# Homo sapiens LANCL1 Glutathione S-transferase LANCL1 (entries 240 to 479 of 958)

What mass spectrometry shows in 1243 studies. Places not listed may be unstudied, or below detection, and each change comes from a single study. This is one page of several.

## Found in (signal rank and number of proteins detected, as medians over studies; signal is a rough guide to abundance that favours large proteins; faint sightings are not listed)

* gastric tumor tissue  no. 710 of 1500 (1 study)
* kidney organoids  no. 1100 of 3800 (2 studies, 1100 to 1200)
* breast tumor  no. 1200 of 4100 (7 studies, 920 to 1800)
* PeTa cells  no. 1100 of 3700 (1 study)
* CD34+ bone marrow cells  no. 1200 of 4100 (1 study)
* patient-derived tumoroids  no. 1500 of 6600 (1 study)
* pericytes  no. 1500 of 6500 (1 study)
* BLM cells  no. 1600 of 7700 (1 study)
* RT-112 cells  no. 950 of 2600 (2 studies, 420 to 1500)
* breast  no. 1200 of 4200 (4 studies, 860 to 1700)
* pluripotent stem cell-derived neurons  no. 1200 of 4100 (1 study)
* blood platelets  no. 1100 of 3200 (3 studies, 660 to 2100)
* HMy2.C1R cells  no. 1600 of 7700 (1 study)
* HepG2 cells  no. 1400 of 5800 (21 studies, middle half 1200 to 1800)
* cardiac microtissue  no. 1100 of 3300 (1 study)
* primary hepatocytes  no. 1400 of 5400 (2 studies, 1200 to 1600)
* A549-ACE2 cells  no. 1400 of 5700 (3 studies, 1200 to 2400)
* visceral adipose tissue  no. 890 of 2300 (3 studies, 730 to 1200)
* HEK293A cells  no. 1200 of 4400 (1 study)
* pancreatic neuroendocrine neoplasm  no. 1600 of 7000 (1 study)
* glioblastoma  no. 1100 of 3400 (8 studies, middle half 410 to 1300)
* SK-BR-3 cells  no. 1400 of 5600 (3 studies, 1300 to 1400)
* small airway  no. 980 of 2600 (1 study)
* lentoid bodies  no. 1800 of 8700 (1 study)
* H1299 cells  no. 1600 of 7300 (3 studies, 990 to 2700)
* Hs 578T cells  no. 1400 of 5600 (2 studies, 1400 to 1500)
* urinary bladder  no. 1300 of 4600 (1 study)
* pancreatic cancer cell lines  no. 1100 of 3500 (1 study)
* left atrium  no. 1400 of 5300 (1 study)
* A549-ACE2 cells (Homo sapiens with Severe acute respiratory syndrome coronavirus 2)  no. 1400 of 5700 (3 studies, 1400 to 2200)
* U1 cells (Homo sapiens with Human immunodeficiency virus 1)  no. 1500 of 6400 (1 study)
* Flp-In 293 cells  no. 1700 of 7700 (1 study)
* T24 cells  no. 1300 of 4400 (4 studies, 740 to 1600)
* A549 cells (Homo sapiens with Simian adenovirus Y25 with Severe acute respiratory syndrome coronavirus 2)  no. 1500 of 6400 (1 study)
* OPM-2 cells  no. 1700 of 8100 (1 study)
* CD8+ T cells  no. 940 of 2400 (2 studies, 510 to 1400)
* T-ALL cells  no. 1700 of 7500 (1 study)
* neural retina  no. 550 of 810 (1 study)
* tonsil  no. 1200 of 3600 (2 studies, 570 to 1800)
* reticulocytes  no. 660 of 1200 (1 study)
* hTERT RPE-1 cells  no. 1600 of 7100 (3 studies, 900 to 2600)
* AML blasts  no. 1500 of 5800 (2 studies, 920 to 2000)
* SW620 cells  no. 1600 of 6700 (4 studies, 870 to 2100)
* SK-MEL-147 cells  no. 1700 of 8000 (1 study)
* COR-L24 cells  no. 1800 of 8500 (1 study)
* HT-1080 cells  no. 1400 of 5000 (5 studies, 1300 to 2800)
* aortic valve  no. 1200 of 3800 (1 study)
* drain fluid  no. 760 of 1500 (1 study)
* neural stem cells  no. 1800 of 8400 (2 studies, 790 to 2800)
* iPSC-derived astrocytes (Homo sapiens with JC polyomavirus)  no. 1700 of 7600 (1 study)
* midbrain organoids  no. 1300 of 4400 (2 studies, 920 to 1700)
* N/TERT keratinocytes  no. 1400 of 4700 (1 study)
* olfactory neuroepithelial cells  no. 1100 of 2900 (1 study)
* SK-OV-3 cells  no. 1400 of 4800 (3 studies, 780 to 1500)
* HEK293 cells  no. 1500 of 6000 (45 studies, middle half 1300 to 1900)
* GAMG cells  no. 1700 of 7000 (2 studies, 1500 to 1900)
* EA.hy926 cells  no. 1800 of 7900 (2 studies, 1500 to 2100)
* H441 cells  no. 1800 of 7700 (2 studies)
* brown adipocytes  no. 1100 of 3100 (1 study)
* ReN-derived astrocytes  no. 970 of 2300 (1 study)
* Panc-1 cells  no. 1500 of 5900 (7 studies, 1300 to 2400)
* SNU-387 cells  no. 1600 of 6300 (2 studies, 1200 to 2000)
* kidney cortex  no. 1400 of 4600 (2 studies, 1300 to 1400)
* NB1 cells  no. 1800 of 8300 (2 studies, 1200 to 2500)
* DAOY cells  no. 1600 of 5900 (2 studies, 1500 to 1600)
* thrombus  no. 850 of 1800 (2 studies, 480 to 1200)
* induced regulatory T cells  no. 1200 of 3500 (1 study)
* RPE1 cells  no. 1400 of 4600 (3 studies, 1300 to 2000)
* LS174T cells  no. 1400 of 4700 (2 studies, 1200 to 1700)
* IMR-90 cells  no. 1800 of 7500 (1 study)
* pancreatic stellate cells  no. 1300 of 4200 (1 study)
* iPSC-derived podocytes  no. 1200 of 3400 (1 study)
* HFFF2 cells  no. 1700 of 6700 (1 study)
* MOLM-13 cells  no. 1600 of 5800 (3 studies, 920 to 2600)
* CD34+ hematopoietic stem/progenitor cells  no. 1700 of 7000 (1 study)
* A2780 cells  no. 1800 of 7300 (3 studies, 1500 to 1900)
* OE19 cells  no. 1200 of 3200 (1 study)
* 22Rv1 cells  no. 1500 of 5100 (8 studies, middle half 1400 to 1700)
* NALM-6 cells  no. 1900 of 8100 (1 study)
* HUVEC-CS cells  no. 1600 of 5900 (1 study)
* ALL-SIL cells  no. 1200 of 3300 (1 study)
* 143B cells  no. 1400 of 4500 (1 study)
* MOLT-16 cells  no. 1200 of 3400 (1 study)
* trigeminal ganglion  no. 1000 of 2300 (1 study)
* UPMD2 cells  no. 1200 of 3200 (1 study)
* skeletal muscle fibers  no. 980 of 2200 (7 studies, 620 to 1300)
* kidney  no. 1300 of 3600 (6 studies, 630 to 1800)
* MUTZ-3 cells  no. 1400 of 4200 (1 study)
* CHLA-266 cells  no. 1100 of 2700 (1 study)
* NCI-H1975 cells  no. 1900 of 7900 (1 study)
* esophagus  no. 1500 of 4600 (4 studies, 800 to 1600)
* pancreas  no. 1100 of 2600 (5 studies, 420 to 1300)
* seminal vesicle  no. 920 of 1800 (1 study)
* MCF10A cells  no. 1600 of 5600 (9 studies, middle half 1500 to 2300)
* stem cell-derived islets  no. 1500 of 4700 (1 study)
* QBI-293 cells  no. 1800 of 7000 (1 study)
* fibroblastic foci  no. 1100 of 2700 (1 study)
* pancreatic stroma  no. 1600 of 5300 (1 study)
* stratum corneum  no. 1300 of 3500 (1 study)
* testis  no. 1400 of 3900 (2 studies, 1200 to 1500)
* U2OS cells  no. 1700 of 5900 (16 studies, middle half 1200 to 2300)
* liver  no. 1500 of 4700 (19 studies, middle half 1400 to 1800)
* DU145 cells  no. 1700 of 6200 (2 studies)
* thyroid gland  no. 1400 of 4100 (2 studies, 1300 to 1500)
* foreskin fibroblasts  no. 1500 of 4900 (2 studies, 620 to 2500)
* HSB-2 cells  no. 1300 of 3300 (1 study)
* MelJuSo cells  no. 1800 of 6700 (1 study)
* trophectoderm-like cells  no. 2100 of 8600 (1 study)
* P12-ICHIKAWA cells  no. 1300 of 3300 (1 study)
* iPSC-derived neural cells  no. 2000 of 8300 (1 study)
* cholangiocytes  no. 1900 of 7500 (1 study)
* peripheral blood mononuclear cells  no. 1700 of 5900 (5 studies, 720 to 2500)
* astrocytes  no. 1400 of 4000 (3 studies, 920 to 2100)
* A431 cells  no. 1700 of 6200 (4 studies, 1200 to 2800)
* DLD-1 cells  no. 1700 of 5600 (6 studies, 1500 to 2300)
* colorectal cancer organoid cells  no. 1500 of 4700 (2 studies, 950 to 2100)
* olfactory mucosa  no. 1300 of 3300 (1 study)
* kidney tubular epithelial cells  no. 2100 of 9200 (1 study)
* A549 cells (Homo sapiens with Influenza A virus)  no. 1900 of 7100 (4 studies, 1100 to 2700)
* OECM-1 cells  no. 1800 of 6700 (1 study)
* HCC1937 cells  no. 1400 of 4100 (1 study)
* OVCAR-3 cells  no. 2100 of 8700 (2 studies, 1300 to 2900)
* AC16 cells  no. 1800 of 6500 (2 studies, 1500 to 2100)
* A549 cells  no. 1800 of 6500 (24 studies, middle half 1400 to 2400)
* epithelium overlying fibroblastic foci  no. 1100 of 2500 (1 study)
* blood neutrophils  no. 1400 of 4000 (7 studies, 860 to 1800)
* A549-hACE2 cells  no. 1900 of 6700 (1 study)
* A549 cells (Homo sapiens with Influenza B virus)  no. 1700 of 5300 (1 study)
* SEM cells  no. 2100 of 8100 (1 study)
* DKFZ-BT66 cells  no. 1700 of 5700 (1 study)
* dermal fibroblasts  no. 1700 of 5300 (10 studies, middle half 1500 to 1900)
* HUVEC  no. 1800 of 6300 (6 studies, 1300 to 3200)
* Ewing sarcoma xenograft tumors (Homo sapiens with Mus musculus)  no. 1700 of 5600 (1 study)
* U-87 MG cells  no. 1600 of 5200 (4 studies, 1400 to 3400)
* HL-60 cells  no. 1700 of 5400 (5 studies, 840 to 2500)
* NCI-H292 cells  no. 1000 of 2000 (1 study)
* CD4+ CAR-T cells  no. 1700 of 5100 (1 study)
* skin fibroblasts  no. 1500 of 4500 (6 studies, 900 to 1800)
* patient-derived glioblastoma cells  no. 1500 of 4100 (1 study)
* SUP-T1 cells  no. 1200 of 2700 (2 studies, 1200 to 1300)
* rectal cancer  no. 1500 of 4000 (1 study)
* iPSC-derived myoblasts  no. 1800 of 5700 (1 study)
* HepAD38 cells  no. 1500 of 4400 (1 study)
* pancreatic duct-like organoids  no. 1700 of 5200 (2 studies, 1200 to 2100)
* A549-hACE2 cells (Homo sapiens with Severe acute respiratory syndrome coronavirus 2)  no. 1900 of 6700 (1 study)
* ACHN cells  no. 1400 of 3400 (1 study)
* LUHMES cells  no. 1600 of 4700 (2 studies, 1400 to 1800)
* dermal microvascular endothelial cells  no. 1900 of 6700 (2 studies, 900 to 2900)
* glioma stem cells  no. 2000 of 7000 (3 studies, 1900 to 2100)
* LM3 cells  no. 1700 of 5300 (1 study)
* colorectal tumor  no. 1500 of 4000 (5 studies, 1200 to 1900)
* T47D cells  no. 1600 of 4800 (7 studies, 900 to 3500)
* NBL-S cells  no. 1500 of 3900 (1 study)
* lymph node perfusate  no. 900 of 1500 (1 study)
* T cells  no. 1400 of 3700 (7 studies, 600 to 2300)
* H460 cells  no. 1900 of 6500 (1 study)
* induced pluripotent stem cells  no. 2100 of 7700 (15 studies, middle half 1800 to 2700)
* LN-229 cells  no. 1300 of 2900 (1 study)
* CaOV3 cells  no. 1700 of 5000 (1 study)
* imBMEP-A cells  no. 1400 of 3500 (1 study)
* LP-1 cells  no. 2200 of 8100 (1 study)
* 1321N1 cells  no. 2500 of 11000 (1 study)
* HFFF-TERT fibroblasts (Homo sapiens with human cytomegalovirus)  no. 1800 of 5800 (1 study)
* MEG-01 cells  no. 2100 of 7300 (2 studies, 1500 to 2600)
* SaOS-2 cells  no. 1800 of 5400 (2 studies, 950 to 2600)
* HPB-ALL cells  no. 1400 of 3200 (1 study)
* RD cells  no. 2100 of 7700 (2 studies, 1600 to 2700)
* umbilical vein endothelial cells  no. 1900 of 5900 (3 studies, 1700 to 2400)
* EOL-1 cells  no. 1900 of 5900 (1 study)
* KGN cells  no. 1600 of 4100 (3 studies, 1300 to 1600)
* HT-29 cells  no. 2200 of 8300 (4 studies, 1600 to 3100)
* stem cell-derived cerebral organoids  no. 1800 of 5600 (1 study)
* meningioma  no. 1100 of 2100 (1 study)
* gingival crevicular fluid (Homo sapiens with microbial community)  no. 1200 of 2500 (1 study)
* cortical organoids  no. 1700 of 4900 (4 studies, 710 to 2100)
* KG-1a cells  no. 1900 of 6000 (1 study)
* SKOV3-IP1 cells  no. 2000 of 6300 (1 study)
* NLF cells  no. 1500 of 3600 (1 study)
* SET-2 cells  no. 1900 of 5900 (1 study)
* iPSC-derived cortical neurons  no. 1800 of 5500 (2 studies, 1300 to 2300)
* H4 cells  no. 1800 of 5100 (1 study)
* iPSC-derived midbrain progenitor cells  no. 2000 of 6700 (1 study)
* keratinocytes  no. 1600 of 4100 (6 studies, 1000 to 2700)
* giant cell tumor of bone cells  no. 2100 of 7000 (1 study)
* Burkitt lymphoma tumor  no. 1700 of 4900 (1 study)
* iris  no. 1300 of 2800 (1 study)
* cardiac fibroblasts  no. 1400 of 3200 (2 studies, 1300 to 1500)
* muscle-tendon tissue  no. 1400 of 3000 (1 study)
* NB4 cells  no. 1700 of 4900 (2 studies, 1500 to 1900)
* MCF7-TR cells  no. 890 of 1300 (1 study)
* alveolar type 2 epithelial cells  no. 1300 of 2600 (1 study)
* MIA PaCa-2 cells  no. 1900 of 5600 (10 studies, middle half 1800 to 2500)
* UM-UC-3 cells  no. 1600 of 4100 (2 studies, 700 to 2500)
* HEL92.1.7 cells  no. 1900 of 5800 (1 study)
* SCC13 cells  no. 1700 of 4400 (1 study)
* alveoli  no. 940 of 1400 (1 study)
* colon mucosa  no. 1500 of 3700 (4 studies, 1000 to 1600)
* HepaRG cells  no. 1200 of 2200 (2 studies, 1100 to 1200)
* K562 cells  no. 2000 of 6200 (20 studies, middle half 1600 to 2300)
* JeKo-1 cells  no. 1900 of 5500 (1 study)
* right atrium  no. 1800 of 5200 (2 studies, 1600 to 2000)
* Ramos cells  no. 1700 of 4500 (5 studies, 1300 to 3900)
* LNCaP-abl cells  no. 1100 of 1900 (1 study)
* uterine fluid  no. 1300 of 2400 (1 study)
* MCF-7 cells  no. 1800 of 5000 (25 studies, middle half 1500 to 2400)
* HEK293T cells  no. 1900 of 5600 (40 studies, middle half 1400 to 2400)
* nasal epithelium ALI culture  no. 1700 of 4300 (1 study)
* RPTEC/TERT1 cells  no. 1500 of 3300 (2 studies, 1400 to 1600)
* MV4-11 cells  no. 2000 of 6300 (6 studies, 900 to 2400)
* QH cells  no. 1500 of 3500 (1 study)
* cytotrophoblast progenitor cells  no. 1400 of 2900 (1 study)
* myoblasts  no. 1500 of 3400 (1 study)
* endometrium  no. 1600 of 4000 (1 study)
* pheochromocytoma cells  no. 1600 of 3600 (1 study)
* hematopoietic stem cells  no. 1500 of 3500 (1 study)
* ECRF24 cells  no. 1500 of 3300 (1 study)
* osteoblasts  no. 2200 of 7100 (1 study)
* skeletal muscle myotubes  no. 1500 of 3400 (2 studies, 1300 to 1800)
* AML cells  no. 2000 of 5800 (4 studies, 1200 to 3400)
* CD8+ T cell clones  no. 1400 of 2800 (1 study)
* GSC456 glioblastoma stem cells  no. 2200 of 7000 (1 study)
* brain microvascular endothelial cells  no. 1900 of 5100 (4 studies, 1800 to 2300)
* SK-HEP-1 cells  no. 1600 of 3600 (1 study)
* pancreatic cancer cells  no. 2100 of 6300 (3 studies, 1300 to 2300)
* intrahepatic cholangiocarcinoma cell lines  no. 1400 of 2700 (1 study)
* MFM223 and MDA-MB-231 cells  no. 2200 of 6900 (1 study)
* THP-1 cells  no. 2000 of 5900 (12 studies, middle half 1900 to 2400)
* pericytes (Homo sapiens with Human immunodeficiency virus 1 with Severe acute respiratory syndrome coronavirus 2)  no. 2100 of 6500 (1 study)
* iPSC-derived cardioids  no. 1800 of 4600 (1 study)
* lung airway cells  no. 1000 of 1500 (1 study)
* carotid artery  no. 1200 of 2200 (1 study)
* JHOC-5 cells  no. 2200 of 6900 (2 studies)
* IGROV1 cells  no. 1900 of 5200 (1 study)
* umbilical cord blood  no. 1200 of 2200 (1 study)
* left atrial appendage  no. 1200 of 2200 (1 study)
* Caki-2 cells  no. 1500 of 3300 (1 study)
* soleus muscle  no. 1800 of 4700 (2 studies, 630 to 3000)
* jejunal mucosa  no. 2100 of 6400 (1 study)
* nasal epithelium ALI culture (Homo sapiens with Severe acute respiratory syndrome coronavirus 2)  no. 1800 of 4300 (1 study)
* iPS cells  no. 1700 of 3800 (4 studies, 1500 to 2100)